ST3GAL6 (ST3 beta-galactoside alpha-2,3-sialyltransferase 6), Sus scrofa

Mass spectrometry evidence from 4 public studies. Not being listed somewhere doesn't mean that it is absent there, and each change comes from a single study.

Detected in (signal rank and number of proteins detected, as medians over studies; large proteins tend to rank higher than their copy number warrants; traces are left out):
glomerulus | #22 of 1400 (1 study)
pancreas | #2200 of 6500 (2 studies, 1300 to 3000)
pituitary gland | #3300 of 6400 (1 study)